## SSL2 (General transcription and DNA repair factor IIH helicase/translocase subunit XPB/SSL2) in Saccharomyces cerevisiae

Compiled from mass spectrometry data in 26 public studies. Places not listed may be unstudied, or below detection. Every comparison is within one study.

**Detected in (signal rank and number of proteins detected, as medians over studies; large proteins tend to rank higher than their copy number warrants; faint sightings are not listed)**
• meiotic cells: no. 1300 of 2600 (1 study)
• cultured cells: no. 2000 of 3900 (18 studies, middle half 1800 to 2500)

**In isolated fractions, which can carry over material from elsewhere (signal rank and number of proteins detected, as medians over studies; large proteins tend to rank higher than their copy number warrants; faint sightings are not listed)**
• cultured cells, chromatin: no. 880 of 4600 (1 study)
• cultured cells, insoluble fraction: no. 900 of 3300 (1 study)
• cultured cells, nucleus: no. 1000 of 3400 (1 study)

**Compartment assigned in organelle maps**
• nucleus: yeast cells

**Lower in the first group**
• Zeocin vs untreated, in wild-type cells [chromatin fraction of alpha-factor G1-arrested Saccharomyces cerevisiae cells]: 2.1-fold (n=3)
• atg13 pho81 double deletion vs wild type, both under phosphate starvation [Saccharomyces cerevisiae W303-derived yeast cells]: 1.5-fold (n=3)

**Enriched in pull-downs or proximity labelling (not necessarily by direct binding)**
• HA-PUB1 WT pull-down vs background control pull-down [anti-HA pull-downs from Saccharomyces cerevisiae cell lysates]: 9.5-fold (n=5)
• HA-PUB1 mutant N pull-down vs background control pull-down [anti-HA pull-downs from Saccharomyces cerevisiae cell lysates]: 2.7-fold (n=5)

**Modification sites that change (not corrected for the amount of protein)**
• S81 phosphorylation (Q00578): nitrogen starvation vs exponential growth, wild type [Saccharomyces cerevisiae wild-type cells grown in synthetic dextrose complete medium]: 1.8-fold lower (n=6)